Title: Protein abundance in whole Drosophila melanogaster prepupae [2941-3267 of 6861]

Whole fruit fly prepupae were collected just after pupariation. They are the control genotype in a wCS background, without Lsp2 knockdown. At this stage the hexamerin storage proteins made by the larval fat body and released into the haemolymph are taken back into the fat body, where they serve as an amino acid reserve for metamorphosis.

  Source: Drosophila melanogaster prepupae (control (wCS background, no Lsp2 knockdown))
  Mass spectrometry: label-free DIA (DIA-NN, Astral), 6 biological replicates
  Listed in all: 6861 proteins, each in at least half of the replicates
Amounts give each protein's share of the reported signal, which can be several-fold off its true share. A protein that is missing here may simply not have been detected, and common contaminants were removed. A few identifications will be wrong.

Symbol,Description,Amount (ppm),Detected in
mat,Materazzi,22,6/6
by,"Blistery, isoform A",22,6/6
Dmel\CG3511,peptidylprolyl isomerase,22,6/6
t,Beta-alanyl-dopamine/carcinine hydrolase,22,6/6
BcDNA:SD01241,FI14214p,22,6/6
Dmel\CG12909,CG12909 protein,22,6/6
Tango9,LP09696p,22,6/6
Dmel\CG3534,Xylulose kinase,22,6/6
Cyp4ac1,Probable cytochrome P450 4ac1,22,6/6
Mal-A1,Maltase A1,22,6/6
Dmel\CG2608,LD19544p,22,6/6
wmd,Serine-threonine kinase receptor-associated protein,22,6/6
dpa,DNA replication licensing factor MCM4,22,6/6
Cmtr1,Cap-specific mRNA (nucleoside-2'-O-)-methyltransferase 1,22,6/6
GstE5,Glutathione S transferase E5,22,6/6
Drsl5,Drosomycin-like 5,22,6/6
Dmel\CG4984,FI05907p1,22,6/6
mRpS28,FI07234p,22,6/6
Alg14,UDP-N-acetylglucosamine transferase subunit ALG14,22,6/6
Npc1a,"Niemann-Pick type C-1a, isoform A",22,6/6
mRpL21,Large ribosomal subunit protein bL21m,22,6/6
CG33169,Single-pass membrane and coiled-coil domain-containing protein 4 homolog,22,6/6
Bx42,Puff-specific protein Bx42,22,6/6
dnc,"3',5'-cyclic-AMP phosphodiesterase, isoform I",22,6/6
SMC6,Java no jive,22,6/6
Dmel\CG1578,Diphthine--ammonia ligase,22,6/6
sle,Protein slender lobes,22,6/6
Hrb87F,Heterogeneous nuclear ribonucleoprotein 87F,22,6/6
Nepl11,GH23891p,22,6/6
Wdr82,WD repeat-containing protein 82,22,6/6
nclb,Periodic tryptophan protein 1 homolog,22,6/6
Cyp12e1,"Probable cytochrome P450 12e1, mitochondrial",22,6/6
mRpS18A,Large ribosomal subunit protein mL66,22,6/6
Dmel\CG6984,"Enoyl-CoA hydratase domain-containing protein 3, mitochondrial",22,6/6
Dmel\CG6005,LD27322p,22,5/6
Tg,"Transglutaminase, isoform B",22,6/6
Dmel\CG4842,Fat body protein 2,22,6/6
obe,Obelus,22,6/6
Dmel\CG31102,"Uncharacterized protein, isoform B",22,6/6
Dys,"Dystrophin, isoforms A/C/F/G/H",22,6/6
Mybbp1A,Myb-binding protein 1A,22,6/6
hzg,Phosphatase Herzog,22,6/6
Naxe,NAD(P)H-hydrate epimerase,22,6/6
Nipped-B,Nipped-B protein,22,6/6
out,BcDNA.LD28120,22,6/6
mRNA-cap,mRNA-capping enzyme,22,6/6
l(2)tid,"DnaJ homolog l(2)tid, mitochondrial",22,6/6
Hmgs,Hydroxymethylglutaryl-CoA synthase,22,6/6
betaTub60D,Tubulin beta-3 chain,22,6/6
Dmel\CG14210,Coiled-coil domain-containing protein 86,22,6/6
mask,Ankyrin repeat and KH domain-containing protein mask,22,6/6
Ugt36A1,IP04436p,22,6/6
Cerk,"Ceramide kinase, isoform A",22,6/6
Alsin2,Putative RNA-binding protein Alsin2,22,6/6
CG2159,GH16843p,22,6/6
Dmel\CG13059,Uncharacterized protein,22,6/6
Lamtor1,Ragulator complex protein LAMTOR1,22,6/6
Dmel\CG6398,LD36024p,22,6/6
Dmel\CG1092,RE36666p,22,6/6
Dmel\CG9300,LD21924p,22,6/6
Upf3,FI21285p1,21,6/6
salsa,RNA helicase aquarius,21,6/6
clone,Titin,21,6/6
noi,Splicing factor 3A subunit 3,21,6/6
Nedd4,E3 ubiquitin-protein ligase Nedd-4,21,6/6
Dmel\CG6231,FI18650p1,21,6/6
lqfR,"Liquid facets-Related, isoform D",21,6/6
mRpL10,Large ribosomal subunit protein uL10m,21,6/6
Nup50,Nuclear pore complex protein Nup50,21,6/6
beg,"Probable malonyl-CoA-acyl carrier protein transacylase, mitochondrial",21,6/6
GCC185,FI04457p,21,6/6
Dmel\CG11396,RE19263p,21,6/6
Tom20,LD34461p,21,6/6
Alp6,Alkaline phosphatase,21,6/6
Inx3,Innexin inx3,21,6/6
Cyp9b1,Cytochrome P450 9b1,21,6/6
ATPsynbetaL,ATP synthase subunit beta,21,6/6
Indy,Protein I'm not dead yet,21,6/6
Smyd5,Histone-lysine N-trimethyltransferase SMYD5,21,6/6
cg12493,"Uncharacterized protein, isoform B",21,6/6
Dmel\CG10562,GH10454p,21,6/6
Dmel\CG31729,Phospholipid-transporting ATPase,21,6/6
RPA3,GEO08380p1,21,6/6
Dmel\CG1513,Oxysterol-binding protein,21,6/6
Mad1,FI09619p,21,6/6
Flacc,Fl(2)d-associated complex component,21,6/6
gammaTub23C,Tubulin gamma-1 chain,21,6/6
CG13665,CHK kinase-like domain-containing protein,21,6/6
mRpL47,Large ribosomal subunit protein uL29m,21,6/6
mew,Integrin alpha-PS1,21,6/6
l(1)G0469,GH27568p,21,6/6
Dmel\CG1407,Palmitoyltransferase,21,6/6
Sp7,Serine protease 7,21,6/6
Hmgcr,3-hydroxy-3-methylglutaryl-coenzyme A reductase,21,6/6
Not10,CCR4-NOT transcription complex subunit 10,21,6/6
CG32194,Uncharacterized protein,21,6/6
PMP34,"Peroxisomal membrane protein 34, isoform A",21,6/6
woc,"Without children, isoform E",21,6/6
mRpL15,Large ribosomal subunit protein uL15m,21,6/6
Dmel\CG2663,"Uncharacterized protein, isoform A",21,6/6
A0A0B4KFR5,"Kinesin heavy chain 73, isoform E",21,6/6
Tlk,"Tousled-like kinase, isoform K",21,6/6
CG12056,Neuferricin homolog,21,6/6
Dmel\CG7139,Smr domain-containing protein,21,6/6
Gyf,GIGYF family protein Gyf,21,6/6
p47,GH01724p,21,6/6
Dmel\CG8578,LD07988p,21,6/6
Strip,AT25231p,21,6/6
Prip,"Prip, isoform A",21,6/6
Surf6,Surfeit locus protein 6 homolog,21,6/6
Pitslre,Serine/threonine-protein kinase PITSLRE,21,6/6
Dmel\CG6191,"Uncharacterized protein, isoform C",21,6/6
Dmel\CG10560,GH11066p,21,6/6
Dmel\CG6805,"Uncharacterized protein, isoform B",21,6/6
IntS3,Integrator complex subunit 3,21,6/6
Dmel\CG3803,RE54691p,21,6/6
kri,Uracil phosphoribosyltransferase homolog,21,6/6
Prosbeta3,Proteasome subunit beta type-3,21,6/6
CG14818,UPF0184 protein CG14818,21,6/6
Dmel\CG5162,FI01450p,21,6/6
mRpL50,Large ribosomal subunit protein mL50,21,6/6
snz,FI21262p1,21,6/6
Dmel\CG30373,GEO08456p1,21,6/6
sqa,"Spaghetti-squash activator, isoform C",21,6/6
rdgBbeta,Cytoplasmic phosphatidylinositol transfer protein 1,21,6/6
Dmel\CG10616,"Uncharacterized protein, isoform B",21,6/6
Nxt1,NTF2-related export protein,21,6/6
Hsp67Bc,Heat shock protein 67B3,21,6/6
mbc,"Myoblast city, isoform B",21,6/6
Pgant6,N-acetylgalactosaminyltransferase 6,20,6/6
qkr58E-2,"Quaking related 58E-2, isoform A",20,6/6
HemK1,peptide chain release factor N(5)-glutamine methyltransferase,20,6/6
tral,"Trailer hitch, isoform C",20,6/6
Upf1,Regulator of nonsense transcripts 1 homolog,20,6/6
Mmp1,"Matrix metalloproteinase 1, isoform E",20,6/6
Dmel\CG1951,LD39455p,20,6/6
CT33918,"Uncharacterized protein, isoform G",20,3/6
P5cr-2,Pyrroline-5-carboxylate reductase,20,6/6
Trmt6,tRNA (adenine(58)-N(1))-methyltransferase non-catalytic subunit TRM6,20,6/6
hay,General transcription and DNA repair factor IIH helicase/translocase subunit XPB,20,6/6
Dph2,2-(3-amino-3-carboxypropyl)histidine synthase subunit 2,20,6/6
Mulk,"Acylglycerol kinase, mitochondrial",20,6/6
Nup107,Nuclear pore complex protein Nup107,20,6/6
Lsm12a,LSM12 homolog A,20,6/6
CG12096,26S proteasome non-ATPase regulatory subunit 5,20,6/6
Orct,Organic cation transporter protein,20,6/6
puml,"Pummelig, isoform A",20,6/6
Cyp6a13,Probable cytochrome P450 6a13,20,6/6
RanBP3,"Ran binding protein 3, isoform B",20,6/6
ytr,U4/U6.U5 small nuclear ribonucleoprotein 27 kDa protein,20,6/6
Dysb,Dysbindin protein homolog,20,6/6
Dmel\CG16986,GEO12033p1,20,6/6
Dmel\CG16898,FI06026p,20,6/6
Atg3,Ubiquitin-like-conjugating enzyme ATG3,20,6/6
Cog8,Conserved oligomeric Golgi complex subunit 8,20,6/6
Ankle2,Ankyrin repeat and LEM domain-containing protein 2 homolog,20,6/6
Mct1,EG:103B4.3 protein,20,6/6
gw,Protein Gawky,20,6/6
Dmel\CG6830,RE03989p,20,6/6
Dmel\CG9663,GH24286p,20,6/6
RhoGEF3,"Rho guanine nucleotide exchange factor 3, isoform L",20,6/6
GstZ2,Probable maleylacetoacetate isomerase 2,20,6/6
Mkk4,mitogen-activated protein kinase kinase,20,6/6
futsch,Microtubule-associated protein futsch,20,6/6
BcDNA:GH11984,"Uncharacterized protein, isoform D",20,6/6
Spn42Dc,"Serpin 42Dc, isoform A",20,6/6
GATAe,"GATAe, isoform B",20,6/6
Cdep,"Chondrocyte-derived ezrin-like domain containing protein, isoform G",20,6/6
Nup93-1,Nuclear pore complex protein Nup93-1,20,6/6
CG4951,Uncharacterized protein CG4951,20,4/6
ArfGAP1,"ADP-ribosylation factor GTPase activating protein 1, isoform A",20,6/6
TyrRS-m,"Tyrosine--tRNA ligase, mitochondrial",20,6/6
fs(2)ltoPP43,"Female sterile (2) ltoPP43, isoform B",20,6/6
Cpr100A,Cuticular protein 100A,20,6/6
Cbp53E,Calbindin-32,20,6/6
CG17528,Serine/threonine-protein kinase CG17528,20,6/6
Dmel\CG34305,GEO11102p1,20,6/6
Crag,DENN domain-containing protein Crag,20,6/6
PCNA2,Proliferating cell nuclear antigen 2,20,4/6
Hpr1,Hpr1,20,6/6
4E-T,Eukaryotic translation initiation factor 4E transporter,20,6/6
Srp54,LD29830p,20,6/6
Pcd,Pterin-4-alpha-carbinolamine dehydratase,20,6/6
Dmel\CG5973,HL01515p,20,6/6
Nrt,Neurotactin,20,6/6
Dmel\CG12560,IP09231p,20,6/6
Mec2,Mec2,20,6/6
Cpr97Eb,Cuticular protein 97Eb,20,6/6
Ppt1,Palmitoyl-protein thioesterase 1,20,6/6
hiro,Retinoid-inducible serine carboxypeptidase,20,6/6
Pef,GH27120p,20,6/6
FBXL9,"Uncharacterized protein, isoform B",20,6/6
Cyp6d4,Probable cytochrome P450 6d4,20,6/6
eIF2A,Eukaryotic translation initiation factor 2A,20,6/6
Spt-I,Serine palmitoyltransferase 1,20,6/6
CG14762-RA,MIP14966p,20,6/6
Gga,"Golgi-localized, gamma-adaptin ear containing, ARF binding protein",20,6/6
firl,NADP-retinol dehydrogenase,20,6/6
pll,Serine/threonine-protein kinase pelle,20,6/6
Clbn,Ribosome quality control complex subunit NEMF homolog,20,6/6
Dmel\CG4658,RE10231p,19,6/6
Smvt,FI02923p,19,6/6
LSm1,U6 snRNA-associated Sm-like protein LSm1,19,6/6
Cul1,Cullin homolog 1,19,6/6
Dmel\CG7227,GH07959p,19,6/6
EndoB,"Endophilin B, isoform A",19,6/6
goe,Protein gone early,19,6/6
Nup43,Nucleoporin 43kD,19,6/6
Csk,Tyrosine-protein kinase,19,6/6
Dmel\CG16953,GH12359p,19,6/6
Dmel\CG11127,GH12965p,19,6/6
Mt2,tRNA (cytosine(38)-C(5))-methyltransferase,19,6/6
Dmel\CG32017,FI18814p1,19,6/6
NO66,Bifunctional lysine-specific demethylase and histidyl-hydroxylase NO66,19,6/6
Pyroxd1,Pyridine nucleotide-disulfide oxidoreductase domain-containing protein 1,19,6/6
bif,"Bifocal, isoform D",19,6/6
kuk,"Kugelkern, isoform A",19,6/6
CG31367,"Uncharacterized protein, isoform C",19,6/6
150482_at,GH05104p,19,5/6
CAH3,"Carbonic anhydrase 3, isoform A",19,6/6
Dmel\CG1582,Putative ATP-dependent RNA helicase DHX57,19,6/6
yki,Transcriptional coactivator yorkie,19,6/6
ome,Venom dipeptidyl peptidase 4,19,6/6
Dsor1,Dual specificity mitogen-activated protein kinase kinase dSOR1,19,6/6
Phf5a,PHD finger-like domain-containing protein 5A,19,6/6
eater,Eater,19,6/6
GstT3,"Glutathione S transferase T3, isoform B",19,6/6
PIG-B,GPI mannosyltransferase 3,19,6/6
Ttd14,TRPL translocation defect protein 14,19,6/6
Dmel\CG10375,LD07883p,19,6/6
Pi3K68D,LD28067p,19,6/6
cg17026,Inositol-1-monophosphatase,19,6/6
mRpS7,Small ribosomal subunit protein uS7m,19,6/6
mal,Molybdenum cofactor sulfurase,19,6/6
BVRA,"Trans-1,2-dihydrobenzene-1,2-diol dehydrogenase",19,6/6
Dmel\CG14671,Vacuolar ATPase assembly protein VMA22,19,6/6
RhoGEF2,"Rho guanine nucleotide exchange factor 2, isoform G",19,6/6
indra,Zinc finger protein indra,19,6/6
Rac2,Ras-related protein Rac2,19,6/6
Iswi,Chromatin-remodeling complex ATPase chain Iswi,19,6/6
Exo84,Exocyst complex component 8,19,6/6
Dmel\CG34132,Mitochondrial import inner membrane translocase subunit,19,6/6
CG9332,Glyoxylate reductase/hydroxypyruvate reductase,19,6/6
Art7,Protein arginine N-methyltransferase 7,19,6/6
Dmel\CG34150,Complex III assembly factor LYRM7,19,6/6
CG31915,Glycosyltransferase 25 family member,19,6/6
Dmel\CG8560,GH20109p,19,6/6
Col4a1,Collagen alpha-1(IV) chain,19,6/6
CT16355,RE59088p,19,6/6
Efr,Endoplasmic reticulum GDP-fucose transporter,19,6/6
RtcB,RNA-splicing ligase RtcB homolog,19,6/6
stw,HL05804p,19,6/6
Ulp1,GH15225p,19,6/6
Oga,O-GlcNAcase,19,6/6
l(3)72Dn,"Lethal (3) 72Dn, isoform B",19,6/6
VhaAC45RP,"VhaAC45-related protein, isoform A",19,6/6
Dmel\CG11200,"Carbonyl reductase, isoform A",19,6/6
Alg2,"Alpha-1,3/1,6-mannosyltransferase ALG2",19,6/6
TBPH,TAR DNA-binding protein 43,19,6/6
CG9853,Golgi to ER traffic protein 4 homolog,19,6/6
NAAT1,Sodium-dependent nutrient amino acid transporter 1,19,6/6
tho2,THO complex subunit 2,19,6/6
Dmel\CG9360,RH17287p,19,6/6
osi,Electron transfer flavoprotein regulatory factor 1 homolog,19,6/6
Cdc16,Cell division cycle 16,19,6/6
Mtr3,FI01414p,19,6/6
Npc2d,Niemann-Pick type C-2d,19,4/6
sowah,"Sosondowah, isoform G",19,6/6
elm,"Ethanol sensitive with low memory, isoform A",19,6/6
mRpS11,Mitochondrial ribosomal protein S11,19,6/6
Sec5,Exocyst complex component 2,19,6/6
Spn100A,Serpin 100A,19,6/6
CG12258,LD33178p,19,6/6
wrm2,"Wurmchen 2, isoform A",19,6/6
Svil,"Supervillin, isoform AE",19,6/6
FarO,Fatty acyl-CoA reductase,19,6/6
Dmel\CG12301,LD31322p,19,6/6
Dmel\CG1344,"Uncharacterized protein, isoform A",19,6/6
CG31653,"Uncharacterized protein, isoform G",19,6/6
DmRH27,RNA helicase,19,6/6
ed,"Echinoid, isoform C",19,6/6
Mical,[F-actin]-monooxygenase Mical,19,6/6
Alp7,Alkaline phosphatase,19,5/6
abd-A,Homeobox protein abdominal-A,18,6/6
Dmel\CG5276,CG5276 protein,18,6/6
Dmel\CG13850,GH07286p,18,6/6
CG32500,"NFU1 iron-sulfur cluster scaffold homolog, mitochondrial",18,6/6
IntS11,Integrator complex subunit 11,18,6/6
sdk,"Sidekick, isoform G",18,6/6
Dmel\CG13907,GH22266p,18,6/6
CG13601,Putative OPA3-like protein CG13603,18,6/6
Mal-A3,Maltase A3,18,6/6
pns,"Pinstripe, isoform A",18,6/6
Top3beta,DNA topoisomerase 3-beta,18,6/6
Dmel\CG4332,Lipid scramblase CLPTM1L,18,6/6
Asun,Protein asunder,18,6/6
mRpL53,Large ribosomal subunit protein mL53,18,6/6
Ski6,FI07225p,18,6/6
mEFG1,"Elongation factor G, mitochondrial",18,6/6
wat,Fatty acyl-CoA reductase wat,18,6/6
Dmel\CG12177,RE18811p,18,6/6
Pis,CDP-diacylglycerol--inositol 3-phosphatidyltransferase,18,6/6
TM9SF3,Transmembrane 9 superfamily member,18,6/6
Ctr1B,Copper transport protein,18,6/6
CG5382,Zinc finger protein-like 1 homolog,18,6/6
Fibp,AFGF intracellular binding protein,18,6/6
Mcm6,DNA replication licensing factor Mcm6,18,6/6
Dmel\CG7702,LP06937p,18,6/6
yata,N-terminal kinase-like protein,18,6/6
Vdup1,FI21816p1,18,6/6
Bap60,Brahma-associated protein of 60 kDa,18,6/6
CG3376-RA,Sphingomyelin phosphodiesterase,18,6/6
CG31145,Extracellular serine/threonine protein CG31145,18,6/6
CalpB,Calpain-B,18,6/6
CG14722,WD repeat-containing protein 55 homolog,18,6/6
Rrp1,Recombination repair protein 1,18,6/6
Sara,Zinc finger FYVE domain-containing protein,18,6/6
NitFhit,Nitrilase and fragile histidine triad fusion protein NitFhit,18,6/6
Trf2,TATA box-binding protein-like 1,18,6/6
Dmel\CG43060,"Uncharacterized protein, isoform A",18,6/6
Dmel\CG30392,"Uncharacterized protein, isoform A",18,6/6
Pym,Partner of Y14 and mago,18,6/6
Ugt37A3,UDP-glycosyltransferase family 37 member A3,18,6/6
CG31879,LD45607p,18,6/6
CanB2,Calcineurin subunit B type 2,18,6/6
Tsp42Ef,Tetraspanin,18,6/6
Ctl1,Choline transporter-like 1,18,6/6